## MPD2 (Protein disulfide isomerase MPD2) in Saccharomyces cerevisiae

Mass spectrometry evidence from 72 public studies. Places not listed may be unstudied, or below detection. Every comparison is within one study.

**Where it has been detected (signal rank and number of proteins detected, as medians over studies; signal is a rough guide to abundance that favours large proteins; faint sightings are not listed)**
* cultured cells  no. 1400 of 3400 (60 studies, middle half 1100 to 1600)
* meiotic cells  no. 1400 of 2600 (1 study)
* colonies  no. 1500 of 2500 (1 study)

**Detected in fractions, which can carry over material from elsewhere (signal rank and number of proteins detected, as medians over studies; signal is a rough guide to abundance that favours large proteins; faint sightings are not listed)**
* cultured cells, ER membranes, Rtn1 immunoisolation  no. 81 of 1600 (1 study)
* cultured cells, carbonate-washed membranes  no. 300 of 2900 (1 study)
* cultured cells, 6,000 g pellet  no. 490 of 4000 (1 study)
* cultured cells, 3,000 g pellet  no. 640 of 3900 (1 study)
* cultured cells, 1,000 g pellet  no. 640 of 3900 (1 study)
* cultured cells, vacuoles  no. 510 of 2000 (2 studies, 470 to 560)
* cultured cells, 12,000 g pellet  no. 740 of 3600 (1 study)
* cultured cells, ER membranes, Elo3 immunoisolation  no. 580 of 2100 (1 study)
* cultured cells, nucleus  no. 780 of 3300 (1 study)
* cultured cells, crude membranes  no. 810 of 3500 (1 study)
* cultured cells, mitochondria  no. 760 of 2900 (4 studies, 620 to 870)
* cultured cells, vacuolar membrane  no. 730 of 2600 (1 study)

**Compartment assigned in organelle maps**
* endoplasmic reticulum  yeast cells

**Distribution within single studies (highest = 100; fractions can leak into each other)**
* fractions of cultured cells: ER membranes, Rtn1 immunoisolation 100, carbonate-washed membranes 19, crude membranes 8, whole 3
* fractions of cultured cells: 6,000 g pellet 100, 3,000 g pellet 87, 1,000 g pellet 77, 12,000 g pellet 46, down to 24,000 g pellet 12

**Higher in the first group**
* tunicamycin (4 h) vs untreated, in wild-type Saccharomyces cerevisiae cells grown in SCD medium: 2.1-fold (n=4)
* tunicamycin (4 h) vs untreated, in rpn4 deletion cells, in wild-type Saccharomyces cerevisiae cells grown in SCD medium: 1.8-fold (n=4)
* 2 ug/ml tunicamycin (3 h) vs untreated, in whole-cell homogenate of Saccharomyces cerevisiae (strain SSY122) cells grown in SCD medium: 1.9-fold (n=3)
* ethanol vs glucose as carbon source, wild type, in Saccharomyces cerevisiae cells: 1.7-fold (n=4)
* 37 °C vs 23 °C in wild type, in mitochondria isolated from Saccharomyces cerevisiae YPH499 cells: 1.5-fold (n=4)

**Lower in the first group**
* two-compartment scale-down system with glucose gradients vs single well-mixed chemostat, in glucose-limited chemostat cultures of Saccharomyces cerevisiae CEN.PK113-7D: 1.6-fold (n=18)
* pho81 deletion vs wild type, both under phosphate starvation, in Saccharomyces cerevisiae W303-derived yeast cells: 1.5-fold (n=3)
* desiccated and rehydrated soluble fraction vs total lysate, in clarified lysate of Saccharomyces cerevisiae BY4742 cells from log-phase culture: 2.2-fold (n=3)

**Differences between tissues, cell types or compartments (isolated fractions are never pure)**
* Elo3-isolated ER membranes vs whole cell lysate, in Saccharomyces cerevisiae cells expressing Elo3 bait grown in SCD complete medium: 6.9-fold higher (n=3)
* Rtn1-isolated ER membranes vs whole cell lysate, in Saccharomyces cerevisiae cells expressing Rtn1 bait grown in SCD complete medium: 6.1-fold higher (n=3)